== Caenorhabditis elegans ogdh-1 (2-oxoglutarate dehydrogenase, mitochondrial) ==

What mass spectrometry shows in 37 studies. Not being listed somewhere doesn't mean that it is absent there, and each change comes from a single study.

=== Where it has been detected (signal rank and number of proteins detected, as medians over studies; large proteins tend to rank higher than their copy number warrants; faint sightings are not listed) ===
  dauer larva	#42 of 3100 (1 study)
  whole animal	#110 of 4300 (5 studies, 58 to 260)
  larva	#120 of 3300 (1 study)
  whole body	#220 of 4700 (11 studies, middle half 150 to 310)
  L4 larva	#220 of 3800 (2 studies, 180 to 250)
  intestine	#160 of 2100 (1 study)
  gravid adult	#220 of 3400 (1 study)
  young adult	#220 of 3000 (4 studies, 83 to 310)
  whole organism	#340 of 4100 (6 studies, 220 to 580)
  whole body (Caenorhabditis elegans with Salmonella enterica)	#110 of 320 (1 study)
  gonad	#310 of 2500 (1 study)
  adult worm	#420 of 2100 (1 study)
  whole worm	#470 of 1400 (1 study)
  germline	#380 of 720 (1 study)
  embryo	#960 of 1900 (1 study)

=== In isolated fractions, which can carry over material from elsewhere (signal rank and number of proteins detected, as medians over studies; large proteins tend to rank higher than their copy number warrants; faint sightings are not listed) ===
  whole-animal lysate, soluble fraction	#140 of 4000 (1 study)
  whole animal, insoluble fraction	#140 of 3900 (1 study)
  whole-animal lysate, insoluble fraction	#150 of 2700 (1 study)
  larva, soluble fraction	#140 of 790 (1 study)
  whole animal, polysomes	#310 of 2900 (1 study)
  L4 larva, mitochondria	#490 of 5900 (1 study)

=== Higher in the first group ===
  insoluble fraction of lysate from non-synchronized hsp-17 deletion Caenorhabditis elegans heated at 37 °C | added Sip1 vs no added chaperone | 2.9× (n=4)

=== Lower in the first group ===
  single whole adult Caenorhabditis elegans worms | adult day 10 vs adult day 1 | 1.6× (n=10)
  insoluble protein aggregates from Caenorhabditis elegans | day 6 vs day 0, wild type | 1.9× (n=3)
  soluble fraction of lysate from non-synchronized hsp-17 deletion Caenorhabditis elegans heated at 37 °C | added Sip1 vs no added chaperone | 1.9× (n=4)
  whole adult C. elegans worms | day 15 vs day 1 of adulthood, wild type | 2.3× (n=4)

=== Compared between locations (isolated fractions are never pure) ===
  Caenorhabditis elegans | gonad vs intestine, single-worm tissue | 2.7× lower (n=6)
  Caenorhabditis elegans | gonad vs intestine, tissue pooled from five worms | 4.1× lower (n=4)
  Caenorhabditis elegans | gonad vs intestine | 4.1× lower (n=3)